## Metabolite changes in mouse macrophages 4 h after engulfing heat-killed Pseudomonas aeruginosa, positive-ion LC-MS

Bone marrow-derived macrophages from mice were given heat-killed Pseudomonas aeruginosa that had been labelled with 13C glucose, so that bacterial carbon entering host pathways could be traced. Non-ingested bacteria were washed off after 5 minutes. The cells were collected 4 hours later and compared with untreated macrophages.

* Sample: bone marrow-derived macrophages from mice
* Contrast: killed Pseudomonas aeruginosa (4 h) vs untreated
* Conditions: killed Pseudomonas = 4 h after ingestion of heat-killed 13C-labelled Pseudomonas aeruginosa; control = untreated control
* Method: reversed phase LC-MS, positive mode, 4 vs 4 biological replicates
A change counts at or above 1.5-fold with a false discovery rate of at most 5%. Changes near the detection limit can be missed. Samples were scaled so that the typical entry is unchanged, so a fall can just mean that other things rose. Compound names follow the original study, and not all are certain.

Of 55 compounds tested, 6 were higher and 9 lower in “killed Pseudomonas” than in “control”.

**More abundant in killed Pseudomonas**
Cystathionine: 3.1-fold, q=0.01; CAR 3:0: 2.9-fold, q=0.001; N-Acetylcitrulline: 2.1-fold, q=0.004; Dimethylglycine: 1.8-fold, q=0.04; gamma-Glutamylalanine: 1.6-fold, q=0.02; gamma-Glutamylglutamine: 1.6-fold, q=0.04.

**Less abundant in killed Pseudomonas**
Guanidoacetic acid: 2.9-fold, q=0.01; NAD+: 2.3-fold, q=0.01; Ornithine: 2-fold, q=0.04; CAR 18:1: 1.8-fold, q=0.007; Cytosine: 1.7-fold, q=0.01; CAR 14:0: 1.7-fold, q=0.02; CAR 18:2: 1.6-fold, q=0.04; Acetylcholine: 1.6-fold, q=0.01; CAR 16:0: 1.6-fold, q=0.01.

Cystathionine, an intermediate of the transsulfuration route to cysteine and glutathione, rises about 3-fold, along with two gamma-glutamyl dipeptides. NAD+, ornithine and long-chain acylcarnitines decrease, while propionylcarnitine (CAR 3:0) increases.